Proteome of mature ungerminated pollen from the heat-tolerant tomato cultivar Tamaulipas (rows 1–108 of 2602)

Mature pollen grains of Tamaulipas, a tomato (Solanum lycopersicum) cultivar considered tolerant of heat, were analysed before germination. The work asks how pollen of tolerant cultivars keeps its tubes growing when temperatures rise. Pollen proteins already stored in the grain support the first phase of tube growth.

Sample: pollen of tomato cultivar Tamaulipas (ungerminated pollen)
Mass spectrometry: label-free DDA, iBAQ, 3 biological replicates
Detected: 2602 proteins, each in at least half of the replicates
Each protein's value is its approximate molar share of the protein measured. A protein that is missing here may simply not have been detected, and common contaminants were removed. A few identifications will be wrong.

1. T459_30447 – Solyc12g044630.2.1 Profilin (AHRD V3.3 *** A0A1U8F126_CAPAN) from Capsicum annuum | 2.7%
2. BVC80_8411g3 – Solyc11g042850.2.1 Carbohydrate kinase PfkB (AHRD V3.3 *** A0A200QYA5_9MAGN) from Macleaya cordata | 2.1%
3. Solyc10g081510.2.1ethylene-responsivemet – Solyc10g081510.2.1 ethylene-responsive methionine synthase | 1.6%
4. A0A2K3NI17 – Solyc06g075290.4.1 Vicilin-like protein antimicrobial peptides 2-2-like protein (AHRD V3.3 *** A0A2K3NI17_TRIPR) from Trifolium pratense | 1.5%
5. I3QHX5 – Solyc12g098500.2.1 Adenosylhomocysteinase (AHRD V3.3 *** I3QHX5_NICBE) from Nicotiana benthamiana | 1.3%
6. A0A2U1N934 – Solyc01g087070.4.1 ADP,ATP carrier protein, mitochondrial (AHRD V3.3 *** A0A2U1N934_ARTAN) from Artemisia annua | 1.3%
7. Solyc09g009260.3.1fructose-1 – Solyc09g009260.3.1 fructose-1,6-bisphosphate aldolase | 1.2%
8. CQW23_20723 – Solyc10g054910.1.1 Peptidyl-prolyl cis-trans isomerase (AHRD V3.3 *** A0A2G2W9L6_CAPBA) from Capsicum baccatum | 1.2%
9. CQW23_24761 – Solyc05g054480.3.1 Actin (AHRD V3.3 *** A0A2G2VVS8_CAPBA) from Capsicum baccatum | 1.1%
10. A0A1J6L3S7 – Solyc02g089170.5.1 Alpha-1,4-glucan-protein synthase [udp-forming] 1 (AHRD V3.11 *** tr from Nicotiana attenuata | 1.1%
11. T459_15356 – Solyc05g054060.3.1 UTP--glucose-1-phosphate uridylyltransferase (AHRD V3.3 *** A0A2G2ZK77_CAPAN) from Capsicum annuum | 1.1%
12. T459_14900 – Solyc05g051250.3.1 Glutamine synthetase (AHRD V3.3 *** A0A1U8GYF5_CAPAN) from Capsicum annuum | 1.1%
13. CTI12_AA598570 – Solyc09g011790.3.1 PAR1-like protein (AHRD V3.3 *** A0A2U1KIG3_ARTAN) from Artemisia annua | 1.1%
14. T459_27594 – Solyc05g005820.5.1 Glyceraldehyde-3-phosphate dehydrogenase (AHRD V3.11 *** tr from Capsicum annuum | 0.92%
15. LOC101263224 – Solyc07g007730.5.1 Defensin protein (AHRD V3.11 *** tr from Solanum lycopersicum | 0.92%
16. CQW23_12210 – Solyc04g007550.4.1 ATP synthase subunit beta (AHRD V3.3 *** A0A2G2WS30_CAPBA) from Capsicum baccatum | 0.9%
17. CQW23_28683 – Solyc12g055830.2.1 Soluble inorganic pyrophosphatase (AHRD V3.3 *** A0A2G2VH82_CAPBA) from Capsicum baccatum | 0.8%
18. BVC80_1835g620 – Solyc11g073210.2.1 11-S seed storage protein (AHRD V3.3 *** A0A200R651_9MAGN) from Macleaya cordata | 0.78%
19. M569_05625 – Solyc04g011510.5.1 Triosephosphate isomerase (AHRD V3.11 *** tr from Genlisea aurea | 0.78%
20. Solyc06g073190.3.1fructokinase2 – Solyc06g073190.3.1 fructokinase 2 | 0.71%
21. A0A2H4NB27 – Solyc00g500358.1.1 ATP synthase subunit alpha (AHRD V3.3 *** A0A2H4NB27_SOLLC) | 0.71%
22. CTI12_AA447570 – Solyc05g005190.3.1 ADP-ribosylation factor (AHRD V3.3 *** A0A2U1LV56_ARTAN) from Artemisia annua | 0.71%
23. BVC80_1183g72 – Solyc09g061960.3.1 Late embryogenesis abundant protein (AHRD V3.3 --* A0A200PQ87_9MAGN) from Macleaya cordata | 0.68%
24. A0A2G3BT36 – Solyc01g094400.3.1 Actin-depolymerizing factor (AHRD V3.3 *** A0A2G3BT36_CAPCH) | 0.67%
25. BVC80_1711g26 – Solyc10g085550.3.1 Enolase (AHRD V3.3 *** A0A200Q2G1_9MAGN) from Macleaya cordata | 0.66%
26. T459_25687 – Solyc09g005720.3.1 60S ribosomal protein L23a (AHRD V3.3 *-* A0A2G2YLF5_CAPAN) from Capsicum annuum | 0.62%
27. A0A1U8EL12 – Solyc11g069097.2.1 Elongation factor 1-alpha (AHRD V3.11 *** tr from Capsicum annuum | 0.61%
28. Solyc12g010930.2.160SribosomalproteinL.1 – Solyc12g010930.2.1 60S ribosomal protein L.1 | 0.61%
29. Solyc06g083610.3.1Lateembryogenesisabund – Solyc06g083610.3.1 Late embryogenesis abundant protein (LEA) family protein (AHRD V3.3 *** AT4G13230.1) | 0.57%
30. Solyc11g062190.2.1ADP – Solyc11g062190.2.1 ADP,ATP carrier protein, mitochondrial (AHRD V3.3 *** A0A2G3CB84_CAPCH) | 0.53%
31. Solyc06g008660.3.1majorpollenallergenOle – Solyc06g008660.3.1 major pollen allergen Ole e 6-like (AHRD V3.3 -** XP_019069903.1) | 0.49%
32. A0A2G2XRQ6 – Solyc04g045340.3.1 Phosphoglucomutase, cytoplasmic (AHRD V3.3 *** A0A2G2XRQ6_CAPBA) from Capsicum baccatum | 0.47%
33. A0A2G3B1S6 – Solyc11g005680.2.1 40S ribosomal protein S18 (AHRD V3.3 *** A0A2G3B1S6_CAPCH) | 0.47%
34. A0A1Q3B532 – Solyc04g150111.1.1 ozone-responsive stress-like protein (DUF1138) (AHRD V3.3 *** AT1G01170.2) from Cephalotus follicularis | 0.47%
35. A0A2G2YPH6 – Solyc09g010100.3.1 Ribosomal protein S.1 from Capsicum annuum | 0.46%
36. LOC107796541 – Solyc02g067080.5.1 UDP-glucose 6-dehydrogenase (AHRD V3.11 *** tr from Nicotiana tabacum | 0.46%
37. Solyc06g075260.3.1vicilin-likeseedstorag – Solyc06g075260.3.1 vicilin-like seed storage protein isoform .1 | 0.45%
38. CHLNCDRAFT_59745 – Solyc06g062800.5.1 Eukaryotic initiation factor 4A (ATP-dependent RNA helicase eIF4A) (AHRD V3.11 *** tr from Chlorella variabilis | 0.45%
39. A0A2G3CI35 – Solyc12g098490.2.1 Serine hydroxymethyltransferase (AHRD V3.3 *** A0A2G3CI35_CAPCH) | 0.41%
40. T459_25759 – Solyc10g086190.3.1 Adenosine kinase (AHRD V3.3 *** A0A1U8FGB1_CAPAN) from Capsicum annuum | 0.4%
41. Solyc01g105810.4.1GDPdissociationinhibit – Solyc01g105810.4.1 GDP dissociation inhibitor | 0.4%
42. T459_18183 – Solyc06g075180.1.1 60S ribosomal protein L12 (AHRD V3.3 *** Q6RJY1_CAPAN) from Capsicum annuum | 0.4%
43. BVC80_723g17 – Solyc03g093360.3.1 PLAT/LH2 domain (AHRD V3.3 *** A0A200QDT2_9MAGN) from Macleaya cordata | 0.39%
44. A0A1U8ELT5 – Solyc11g072450.2.1 ATP synthase subunit d, mitochondrial (AHRD V3.3 *** A0A1U8ELT5_CAPAN) from Capsicum annuum | 0.39%
45. T459_18724 – Solyc07g006650.4.1 Xylose isomerase (AHRD V3.3 *** A0A1U8H8G3_CAPAN) from Capsicum annuum | 0.38%
46. A0A2G3C3B1 – Solyc07g066600.3.1 Phosphoglycerate kinase (AHRD V3.3 *** A0A2G3C3B1_CAPCH) | 0.37%
47. T459_33160 – Solyc11g072190.2.1 Elongation factor 1-beta (AHRD V3.3 *** A0A1U8EW17_CAPAN) from Capsicum annuum | 0.36%
48. A0A2G3ATV6 – Solyc01g111540.4.1 Beta-galactosidase (AHRD V3.3 *** A0A2G3ATV6_CAPCH) | 0.36%
49. Os01g0840100 – Solyc11g066060.4.1 70 kDa heat shock protein (AHRD V3.11 *** tr from Oryza sativa | 0.36%
50. T459_03238 – Solyc01g089970.3.1 Nucleoside diphosphate kinase (AHRD V3.3 *** A0A1U8EKT2_CAPAN) from Capsicum annuum | 0.35%
51. Solyc03g006170.4.1PollenallergenOlee.1 – Solyc03g006170.4.1 Pollen allergen Ole e.1 | 0.34%
52. KFL_001040130 – Solyc01g099830.3.1 60S ribosomal protein L22 (AHRD V3.3 *** A0A1Y1HUA2_KLENI) from Klebsormidium nitens | 0.34%
53. Solyc04g072047.1.1MALEGAMETOPHYTEDEFECTI – Solyc04g072047.1.1 MALE GAMETOPHYTE DEFECTIVE.1 | 0.34%
54. RPS6a – Solyc12g096300.2.1 40S ribosomal protein S6 (AHRD V3.3 *** Q3HVK4_SOLTU) from Solanum lycopersicum | 0.33%
55. cMDH – Solyc01g090710.4.1 Malate dehydrogenase (AHRD V3.11 *** tr from Solanum lycopersicum | 0.33%
56. Solyc02g065740.3.1alpha-1 – Solyc02g065740.3.1 alpha-1,4-glucan-protein synthase | 0.32%
57. T459_23664 – Solyc09g048990.4.1 V-type proton ATPase subunit E (AHRD V3.3 *** A0A1U8E225_CAPAN) from Capsicum annuum | 0.32%
58. Solyc06g075320.3.1vicilin-likeseedstorag – Solyc06g075320.3.1 vicilin-like seed storage protein isoform .1 | 0.32%
59. B2W3N0 – Solyc01g068045.2.1 Ubiquitin (AHRD V3.11 *** tr from Pyrenophora tritici-repentis | 0.32%
60. A0A1U8H1N3 – Solyc09g065330.3.1 40S ribosomal protein S24 (AHRD V3.3 *** A0A1U8H1N3_CAPAN) from Capsicum annuum | 0.32%
61. LOC108994195 – Solyc03g115110.4.1 ATP synthase subunit gamma (AHRD V3.3 *** A0A2I4EZN6_9ROSI) from Juglans regia | 0.31%
62. CTI12_AA335670 – Solyc03g046320.5.1 Late embryogenesis abundant protein (LEA) family protein (AHRD V3.11 *** tr from Artemisia annua | 0.3%
63. BVC80_9099g164 – Solyc06g008260.3.1 Ribosomal protein L14 (AHRD V3.3 *** A0A200PVX1_9MAGN) from Macleaya cordata | 0.3%
64. CQW23_27647 – Solyc03g063150.3.1 L-ascorbate oxidase-like protein (AHRD V3.3 *** A0A2G2VEA3_CAPBA) from Capsicum baccatum | 0.29%
65. BVC80_8939g12 – Solyc05g012420.5.1 14-3-3 protein (AHRD V3.11 *** tr from Macleaya cordata | 0.29%
66. Q7XTK1 – Solyc08g062920.3.1 elongation factor 2 from Oryza sativa | 0.29%
67. A0A2G3D4C4 – Solyc10g052660.5.1 40S ribosomal protein S25 (AHRD V3.11 *-* tr | 0.28%
68. O24106 – Solyc10g051373.1.1 RNA-binding protein (AHRD V3.3 *-* O24106_NICGU) from Nicotiana glutinosa | 0.28%
69. A0A2G3BTN1 – Solyc01g096580.3.1 40S ribosomal protein S20 (AHRD V3.3 *** A0A2G3BTN1_CAPCH) | 0.28%
70. T459_26081 – Solyc10g083970.1.1 S-adenosylmethionine synthase (AHRD V3.3 *** A0A1U8EAC9_CAPAN) from Capsicum annuum | 0.28%
71. CTI12_AA405340 – Solyc04g081880.4.1 DNA/RNA-binding protein Alba-like protein (AHRD V3.3 *-* A0A2U1M9H1_ARTAN) from Artemisia annua | 0.28%
72. CQW23_16052 – Solyc06g076870.5.1 60S acidic ribosomal protein P0 (AHRD V3.11 *** tr from Capsicum baccatum | 0.28%
73. iRT_peptides | 0.27%
74. Solyc01g099770.3.1meloidogyne-inducedgia – Solyc01g099770.3.1 meloidogyne-induced giant cell protein DB141 | 0.27%
75. A0A1U8EPE0 – Solyc01g010540.3.1 40S ribosomal protein S9 (AHRD V3.3 *** A0A1U8EPE0_CAPAN) from Capsicum annuum | 0.27%
76. A0A2G2XR36 – Solyc01g060070.3.1 Outer envelope pore protein 16-2, chloroplastic (AHRD V3.3 *** A0A2G2XR36_CAPBA),Pfam:PF02466 from Capsicum baccatum | 0.26%
77. A0A2G2Z8V1 – Solyc01g094560.5.1 60S ribosomal protein L36 (AHRD V3.11 *-* tr from Capsicum annuum | 0.26%
78. Q10LN7 – Solyc01g099900.4.1 60S ribosomal protein L18, putative, expressed (AHRD V3.3 *** Q10LN7_ORYSJ) from Oryza sativa | 0.26%
79. T459_01017 – Solyc08g075700.3.1 60S ribosomal protein L13 (AHRD V3.3 *** A0A1U8GMG9_CAPAN) from Capsicum annuum | 0.26%
80. A0A2G3BI08 – Solyc10g078630.2.1 40S ribosomal protein S28 (AHRD V3.3 *** A0A2G3BI08_CAPCH) | 0.25%
81. Solyc11g068400.2.1Cytochromeb-.1 – Solyc11g068400.2.1 Cytochrome b-.1 | 0.25%
82. CQW23_06233 – Solyc12g014180.2.1 Malate dehydrogenase (AHRD V3.3 *** A0A2G2X2U9_CAPBA) from Capsicum baccatum | 0.25%
83. T459_28669 – Solyc06g011280.3.1 Elongation factor 1-gamma (AHRD V3.3 *** A0A2G2YHE8_CAPAN) from Capsicum annuum | 0.25%
84. A0A2G2V878 – Solyc06g072510.4.1 Phosphate carrier protein, mitochondrial (AHRD V3.3 *** A0A2G2V878_CAPBA) from Capsicum baccatum | 0.25%
85. Solyc03g097680.4.1Pyruvatedehydrogenase. – Solyc03g097680.4.1 Pyruvate dehydrogenase .1 | 0.25%
86. A0A1U8GXA4 – Solyc06g005390.1.1 Histone H2B (AHRD V3.3 *** A0A1U8GXA4_CAPAN) from Capsicum annuum | 0.25%
87. A0A2G2XT48 – Solyc01g088480.3.1 UMP-CMP kinase (AHRD V3.3 *** A0A2G2XT48_CAPBA),Pfam:PF00406 from Capsicum baccatum | 0.24%
88. M569_12218 – Solyc12g008630.2.1 Mitochondrial processing peptidase (AHRD V3.3 *** S8DRX8_9LAMI) from Genlisea aurea | 0.24%
89. A0A2G3D0S9 – Solyc06g069090.3.1 40S ribosomal protein S7 (AHRD V3.3 *-* A0A2G3D0S9_CAPCH) | 0.24%
90. T459_24665 – Solyc10g006070.3.1 40S ribosomal protein S8 (AHRD V3.3 *-* A0A2G2YIY9_CAPAN) from Capsicum annuum | 0.24%
91. CQW23_23652 – Solyc10g049890.3.1 D-3-phosphoglycerate dehydrogenase (AHRD V3.3 *** A0A2G2VSK7_CAPBA) from Capsicum baccatum | 0.24%
92. T459_03016 – Solyc01g073740.4.1 Citrate synthase (AHRD V3.3 *** A0A2G3ALM4_CAPAN) from Capsicum annuum | 0.24%
93. A0A2G3DFT1 – Solyc01g066360.3.1 Pectinesterase (AHRD V3.3 *** A0A2G3DFT1_CAPCH) | 0.24%
94. Solyc05g053555.1.1ribosomebiogenesisNEP1 – Solyc05g053555.1.1 ribosome biogenesis NEP1-like protein (AHRD V3.3 *** AT1G63060.1) | 0.24%
95. T459_32758 – Solyc10g078620.1.1 40S ribosomal protein S5 (AHRD V3.3 *** A0A1U8EKR1_CAPAN) from Capsicum annuum | 0.24%
96. Q9SFD2 – Solyc12g006313.1.1 Pectin lyase-like superfamily protein (AHRD V3.3 *** Q9SFD2_ARATH) from Arabidopsis thaliana | 0.23%
97. T459_25303 – Solyc10g086760.2.1 Tubulin beta chain (AHRD V3.3 *** A0A1U8EHY4_CAPAN) from Capsicum annuum | 0.22%
98. T459_12874 – Solyc04g077020.3.1 Tubulin alpha chain (AHRD V3.3 *** A0A1U8GD16_CAPAN) from Capsicum annuum | 0.22%
99. Solyc12g055800.3.1vacuolarH+-ATPase.1 – Solyc12g055800.3.1 vacuolar H+-ATPase .1 | 0.22%
100. Solyc12g042920.2.1Cytochrome.1 – Solyc12g042920.2.1 Cytochrome .1 | 0.22%
101. Solyc02g089570.3.1stress-inducedproteinK – Solyc02g089570.3.1 stress-induced protein KIN2-like (AHRD V3.3 *** XP_004232116.1) | 0.22%
102. A0A2G3BUT2 – Solyc01g103220.3.1 Cytochrome c (AHRD V3.3 *** A0A2G3BUT2_CAPCH) | 0.22%
103. Solyc04g012120.3.1SIG514-3-3familyprotei – Solyc04g012120.3.1 SIG5 14-3-3 family protein | 0.22%
104. CQW23_08544 – Solyc04g008810.3.1 40S ribosomal protein S26 (AHRD V3.3 *-* A0A2G2X986_CAPBA) from Capsicum baccatum | 0.22%
105. C2E21_4039 – Solyc01g111760.4.1 Vacuolar ATP synthase subunit B (AHRD V3.3 *** A0A2P6TTB9_CHLSO) from Chlorella sorokiniana | 0.21%
106. Solyc04g051720.3.1Unknownprotein – Solyc04g051720.3.1 Unknown protein | 0.21%
107. CQW23_22293 – Solyc09g075120.3.1 UDP-glucuronic acid decarboxylase 4 (AHRD V3.3 *** A0A2G2W0G3_CAPBA) from Capsicum baccatum | 0.21%
108. Solyc01g099670.3.1meloidogyne-inducedgia – Solyc01g099670.3.1 meloidogyne-induced giant cell protein db212 | 0.21%

Profilin, actin and actin-depolymerizing factor are near the top, matching the cytoskeletal stores of pollen. Carbohydrate enzymes, including a PfkB-family carbohydrate kinase, fructokinase, UDP-glucose pyrophosphorylase and fructose-1,6-bisphosphate aldolase, rank high and supply energy and cell-wall precursors. The pollen allergen Ole e 6-like protein and late embryogenesis abundant proteins are typical of mature pollen.